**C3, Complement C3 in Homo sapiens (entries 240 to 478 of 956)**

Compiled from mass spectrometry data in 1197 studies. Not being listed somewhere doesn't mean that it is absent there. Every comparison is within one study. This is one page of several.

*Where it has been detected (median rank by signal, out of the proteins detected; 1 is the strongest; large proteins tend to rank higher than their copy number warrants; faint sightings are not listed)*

gastric tumor tissue: #260 of 1500 (1 study)
lung fibroblasts on scaffold: #130 of 390 (1 study)
skeletal muscle fibers: #330 of 2200 (7 studies, 250 to 510)
pheochromocytoma cells: #440 of 3600 (1 study)
HepG2 cells: #590 of 6400 (18 studies, middle half 250 to 980)
terminal ileum: #290 of 1500 (1 study)
meibomian gland carcinoma cells: #460 of 3800 (1 study)
Merkel cell carcinoma xenograft tumor (Homo sapiens with Mus musculus): #780 of 11000 (1 study)
red blood cells: #170 of 480 (4 studies, 98 to 270)
sensorimotor cortex: #440 of 3200 (1 study)
activated CD4+ T cells: #450 of 3400 (1 study)
ascending colon: #370 of 2300 (1 study)
melanoma tumor: #410 of 2700 (1 study)
left ventricle myocardium: #410 of 2700 (3 studies, 200 to 830)
hippocampus: #520 of 4100 (4 studies, 400 to 1200)
middle temporal gyrus: #460 of 3200 (1 study)
rectal cancer: #510 of 4000 (1 study)
cerebellar white matter: #240 of 890 (1 study)
DKFZ-BT66 cells: #620 of 5700 (1 study)
white matter: #460 of 3100 (4 studies, 140 to 890)
myospheres: #410 of 2500 (1 study)
heart: #410 of 2400 (6 studies, 37 to 470)
OSU-CLL cells: #240 of 840 (1 study)
colon goblet cells: #690 of 6800 (1 study)
endometrial organoids: #280 of 1100 (1 study)
dental plaque (microbial community with Homo sapiens): #430 of 2500 (1 study)
cerebral cortex: #590 of 4600 (6 studies, 280 to 1100)
entorhinal cortex: #620 of 4800 (1 study)
substantia nigra: #640 of 5000 (2 studies, 250 to 1000)
stool: #180 of 370 (1 study)
C3A cells: #550 of 3400 (1 study)
jejunal mucosa: #760 of 6400 (1 study)
cerebellar cortex: #320 of 1100 (2 studies, 170 to 470)
soleus muscle: #650 of 4700 (2 studies, 400 to 900)
colorectal adenoma: #690 of 5200 (2 studies, 530 to 860)
lateral ganglionic eminence: #270 of 770 (1 study)
prostate tumor xenograft: #390 of 1500 (1 study)
intestine: #520 of 2400 (2 studies, 210 to 820)
choroid plexus organoids: #850 of 6300 (1 study)
esophageal epithelium: #530 of 2500 (1 study)
articular chondrocytes: #910 of 7200 (1 study)
olfactory bulb: #590 of 3000 (2 studies, 540 to 640)
SU.86.86 cells: #950 of 7900 (1 study)
spinal cord: #310 of 820 (1 study)
monocyte-derived macrophages: #520 of 2300 (5 studies, 40 to 1100)
type 1 skeletal muscle fibers: #470 of 1900 (1 study)
brainstem: #690 of 4000 (1 study)
frontal cortex: #650 of 3500 (6 studies, 360 to 1100)
Ewing sarcoma xenograft tumors (Homo sapiens with Mus musculus): #820 of 5600 (1 study)
retinal pigment epithelium: #930 of 7100 (1 study)
cardiac microtissue: #660 of 3300 (1 study)
H226 cells: #640 of 3100 (1 study)
tumor-associated macrophages: #780 of 4700 (2 studies, 760 to 800)
synovial fibroblasts: #540 of 2200 (3 studies, 220 to 3000)
neutrophils: #660 of 3200 (3 studies, 510 to 1200)
air-liquid interface bronchial epithelial cultures (Homo sapiens with Rhinovirus C): #520 of 1900 (1 study)
SW1710 cells: #600 of 2500 (1 study)
LM2 cells: #1000 of 7400 (1 study)
cerebral arteries: #250 of 430 (1 study)
hepatic stellate cells: #980 of 6400 (1 study)
type 2 skeletal muscle fibers: #540 of 1900 (1 study)
pancreatic ductal adenocarcinoma xenograft (Homo sapiens with Mus musculus): #660 of 2800 (1 study)
Huh7 cells (Homo sapiens with SARS coronavirus): #1000 of 6500 (1 study)
SH-SY5Y cells: #1000 of 6300 (5 studies, 160 to 5400)
CFPAC-1 cells: #620 of 2300 (1 study)
semen: #460 of 1300 (2 studies, 160 to 770)
cerebellum: #800 of 3700 (5 studies, 200 to 1100)
coronary artery endothelial cells: #920 of 4800 (2 studies, 310 to 1500)
seminal plasma: #410 of 780 (1 study)
HEL cells: #1100 of 5500 (1 study)
iPSC-derived microglia: #1200 of 6500 (3 studies, 220 to 1300)
MCF10A cells: #1200 of 5600 (9 studies, middle half 1100 to 2100)
TEX cells: #1300 of 6800 (1 study)
medial ganglionic eminence: #430 of 760 (1 study)
placental villi: #890 of 3200 (1 study)
pancreatic islets: #1100 of 4700 (3 studies, 130 to 1900)
KM12SM cells: #1300 of 6700 (1 study)
primary hepatocytes: #1100 of 4900 (3 studies, 540 to 1100)
HUVEC: #1400 of 7900 (2 studies, 1300 to 1600)
ileal surface epithelium: #520 of 1100 (1 study)
placental villi (Homo sapiens with Zika virus): #920 of 3200 (1 study)
pancreatic cancer cells: #1000 of 4000 (1 study)
astrocytes (Homo sapiens with Human immunodeficiency virus 1 with Severe acute respiratory syndrome coronavirus 2): #1200 of 5600 (1 study)
HCA2 fibroblasts: #740 of 2000 (1 study)
blood neutrophils: #980 of 3500 (10 studies, middle half 450 to 1500)
temporal cortex: #1200 of 4800 (2 studies, 1000 to 1300)
parietal cortex: #1000 of 3700 (1 study)
skin dermal-epidermal junction: #510 of 920 (1 study)
DKFZ-BT40 cells: #1300 of 5600 (1 study)
Purkinje cells: #990 of 3400 (1 study)
medulla oblongata: #930 of 2900 (1 study)
low-grade serous ovarian carcinoma cell lines: #1300 of 5500 (1 study)
low-grade serous ovarian cancer cells: #1000 of 3400 (1 study)
peripheral blood mononuclear cells: #1400 of 6300 (3 studies, 130 to 1600)
cultured breast cell line: #1500 of 6900 (1 study)
subplate: #520 of 830 (1 study)
lung airway cells: #700 of 1500 (1 study)
lens: #570 of 980 (1 study)
epidermis: #870 of 2300 (3 studies, 340 to 1600)
astrocytes (Homo sapiens with Severe acute respiratory syndrome coronavirus 2): #1400 of 5600 (1 study)
bone marrow plasma cells: #1400 of 5900 (1 study)
luminal progenitor cells: #1400 of 5800 (1 study)
dermal fibroblasts: #1400 of 5700 (8 studies, middle half 980 to 2000)
renal proximal tubular epithelial cells: #1700 of 7500 (1 study)
cervical squamous cell carcinoma cells: #1500 of 6300 (1 study)
A-498 cells: #1100 of 3300 (1 study)
OVSAHO cells: #1400 of 5000 (1 study)
temporal lobe: #1200 of 3800 (1 study)
NIH:OVCAR-3 cells: #1400 of 4900 (1 study)
Huh7 cells (Homo sapiens with MERS coronavirus): #1600 of 6900 (1 study)
CD8+ T cells: #1000 of 2600 (1 study)
THP-1 macrophages (Homo sapiens with Vaccinia virus): #1700 of 7200 (1 study)
fibroblasts (Homo sapiens with Human betaherpesvirus 5): #1700 of 6900 (1 study)
feces (microbial community with Homo sapiens): #1100 of 3000 (1 study)
ACH-3P cells: #1100 of 2600 (1 study)
renal proximal tubular epithelial cells (Homo sapiens with BK polyomavirus): #1800 of 7500 (1 study)
MDA-MB-468 cells: #1900 of 8800 (2 studies, 1700 to 2200)
HepaRG cells: #1000 of 2300 (2 studies, 620 to 1400)
microglia: #1800 of 7200 (1 study)
motor cortex: #1200 of 3000 (1 study)
SCaBER cells: #1500 of 5400 (1 study)
BT-549 cells: #1700 of 6100 (2 studies, 900 to 2400)
occipital cortex: #1300 of 3800 (1 study)
valve interstitial cells: #1900 of 7600 (1 study)
testis: #1400 of 3900 (2 studies, 65 to 2700)
Caki-1 cells: #770 of 1200 (1 study)
iPSC-derived myoblasts: #1700 of 5700 (1 study)
duodenum: #760 of 1200 (1 study)
cardiac fibroblasts: #1300 of 3200 (2 studies, 880 to 1700)
bronchial epithelial cells (Homo sapiens with Severe acute respiratory syndrome coronavirus 2): #1700 of 5400 (1 study)
T cells: #1600 of 4700 (2 studies, 190 to 3000)
dentate gyrus: #1600 of 4900 (1 study)
pluripotent stem cells: #1700 of 5600 (1 study)
SW480 cells: #1900 of 6500 (3 studies, 1900 to 2200)
mammary epithelial and breast cancer cell lines: #1500 of 4300 (1 study)
THP-1 cells: #1600 of 4400 (5 studies, 170 to 3000)
THP-1 macrophages: #1800 of 5500 (4 studies, 580 to 2200)
mesenchymal stem cells: #2000 of 7200 (2 studies, 1000 to 3100)
skeletal muscle myotubes: #1400 of 3600 (1 study)
OECM-1 cells: #2000 of 6700 (1 study)
T47D cells: #1600 of 4200 (2 studies)
coronary artery smooth muscle cells: #1500 of 3600 (2 studies)
dermal microvascular endothelial cells: #2000 of 6500 (1 study)
Huh7 xenograft tumor (Homo sapiens with Mus musculus): #1600 of 4400 (1 study)
VL-17A cells: #1900 of 6100 (1 study)
SNU-387 cells: #2000 of 6300 (2 studies, 1500 to 2500)
BE(2)-C cells: #2200 of 7400 (1 study)
epithelial cells: #1400 of 2900 (1 study)
astrocytes: #2000 of 5600 (1 study)
Calu-3 cells (Homo sapiens with Severe acute respiratory syndrome coronavirus 2): #2300 of 7400 (3 studies, 720 to 2500)
MDA-MB-231 cells: #2000 of 5800 (12 studies, middle half 1400 to 2500)
OKF6/TERT1 cells: #1700 of 4100 (1 study)
IMR-90 cells: #2300 of 7500 (1 study)
peripheral blood AML blasts: #2000 of 5500 (1 study)
podocytes: #1500 of 2900 (1 study)
B cells: #1900 of 4900 (2 studies, 1200 to 2600)
SW1990 cells: #2300 of 7000 (1 study)
MD55A3 cells: #2400 of 7700 (1 study)
CaOV3 cells: #2000 of 5000 (1 study)
sperm: #1800 of 4000 (3 studies, 1700 to 5700)
bone marrow reticulocytes: #1200 of 1700 (1 study)
granulosa cells: #1900 of 4600 (3 studies, 600 to 2200)
DLD-1 cells: #2500 of 7800 (2 studies, 1900 to 3000)
exocrine pancreas: #2100 of 5800 (2 studies, 1300 to 3000)
CD4+ T cells: #1500 of 2700 (1 study)
PL45 cells: #1400 of 2500 (1 study)
peripheral blood leukemia cells: #2200 of 5600 (3 studies, 1800 to 3000)
proximal tubular epithelial cells: #2300 of 6400 (1 study)
LM3 cells: #2100 of 5300 (1 study)
MEL202 R625G-DEG cells: #2600 of 7900 (1 study)
SUM159PT cells: #2300 of 6000 (4 studies, 1000 to 3200)
HCC1937 cells: #1900 of 4100 (1 study)
monocyte-derived mature dendritic cells: #1900 of 3800 (1 study)
A549 cells: #2600 of 7300 (10 studies, middle half 960 to 3500)
organotypic epidermis: #2500 of 6700 (1 study)
JHOC-5 cells: #2600 of 6900 (2 studies, 2500 to 2800)
SW620 cells: #2700 of 6800 (1 study)
fibroblasts (Homo sapiens with human cytomegalovirus): #2600 of 6600 (1 study)
SK-OV-3 cells: #1800 of 2900 (3 studies, 320 to 1900)
EGI-1 cells: #2500 of 5800 (1 study)
QBI-293 cells: #2800 of 7000 (1 study)
urothelial cells: #2900 of 7500 (1 study)
mesangial cells: #2800 of 6800 (1 study)
AML blasts: #2600 of 5800 (2 studies, 2500 to 2600)
umbilical vein endothelial cells: #2700 of 6200 (2 studies, 1800 to 3500)
mature monocyte-derived dendritic cells (Homo sapiens with human herpesvirus 1): #2100 of 3800 (1 study)
CD4+CCR6+ T cells: #2400 of 5000 (1 study)
D283 Med cells: #3400 of 9600 (1 study)
adipose tissue mast cells: #1900 of 3000 (1 study)
Panc 10.05 cells: #2600 of 5500 (1 study)
iPSC-derived macrophages: #2500 of 5300 (3 studies, 800 to 5700)
urothelial cells (Homo sapiens with BK polyomavirus): #3000 of 7500 (1 study)
KM12C cells: #2900 of 6800 (1 study)
Huh7 cells: #3000 of 7500 (8 studies, middle half 960 to 3400)
A431 cells: #3200 of 8000 (2 studies, 2500 to 3800)
CuFi-5 cells: #2200 of 3700 (1 study)
HCT116 cells: #2700 of 5800 (5 studies, 2000 to 4900)
OVCAR-3 cells: #3400 of 8700 (2 studies, 3000 to 3700)
LS174T cells: #2800 of 6000 (1 study)
adipocytes: #2300 of 3700 (2 studies, 1700 to 2800)
cardiac organoids: #3000 of 6600 (1 study)
imBMEP-A cells: #2200 of 3500 (1 study)
HFF-1 cells: #3000 of 6500 (2 studies, 900 to 5100)
HEK293T cells: #3200 of 7400 (5 studies, 500 to 5000)
N/TERT-1 keratinocytes: #3100 of 6900 (1 study)
K562 cells: #3300 of 7400 (8 studies, middle half 1600 to 5000)
SEM cells: #3500 of 8100 (1 study)
monocyte-derived mature dendritic cells (Homo sapiens with Human alphaherpesvirus 2): #2400 of 3900 (1 study)
PC-3 cells: #3400 of 7700 (2 studies, 1100 to 5700)
bronchial epithelial cells (Homo sapiens with Severe acute respiratory syndrome-related coronavirus): #2800 of 5400 (1 study)
HFFF-TERT fibroblasts (Homo sapiens with human cytomegalovirus): #3300 of 7300 (1 study)
Flp-In T-REx 293 cells: #3500 of 8300 (1 study)
monocyte-derived mature dendritic cells (Homo sapiens with Human alphaherpesvirus 1): #2400 of 3900 (1 study)
HFFF-TERT fibroblasts (Homo sapiens with Vaccinia virus): #3300 of 6900 (2 studies, 2800 to 3700)
U-87 MG cells: #2900 of 5200 (4 studies, 350 to 4600)
KURAMOCHI cells: #2900 of 5100 (1 study)
ES-2 cells: #2800 of 4800 (1 study)
fibroblasts: #3400 of 7000 (4 studies, 2000 to 5000)
MFM223 and MDA-MB-231 cells: #3400 of 6900 (1 study)
intracellular in epithelial cells (Pseudomonas aeruginosa with Homo sapiens): #2700 of 4200 (1 study)
SCC13 cells: #2700 of 4400 (1 study)
HEK293 cells: #3800 of 8400 (8 studies, middle half 2500 to 4200)
skin fibroblasts: #3500 of 6700 (2 studies, 2600 to 4400)
A375 cells: #3400 of 6100 (2 studies, 3200 to 3500)
1321N1 cells: #4500 of 11000 (1 study)
HFFF-TERT fibroblasts: #3600 of 6900 (2 studies, 3400 to 3800)
T24 cells: #3300 of 5700 (1 study)
Huh7 cells (Homo sapiens with Severe acute respiratory syndrome coronavirus 2): #3800 of 7600 (1 study)
mobilized peripheral blood CD34+ cells: #4000 of 8300 (1 study)
Jurkat cells: #3500 of 6500 (3 studies, 2600 to 5200)
HMy2.C1R cells: #3900 of 7700 (1 study)
PEO1 cells: #3500 of 6300 (1 study)
H441 cells: #3900 of 7600 (1 study)
Huh1 cells: #3400 of 5900 (2 studies, 2500 to 4300)
SK-MEL-28 cells: #4600 of 11000 (1 study)
cultured adipocytes: #3500 of 6000 (1 study)
HT-1080 cells: #4200 of 8200 (1 study)
HL-60 cells: #3600 of 5900 (1 study)
DU145 cells: #3800 of 6200 (2 studies, 3600 to 3900)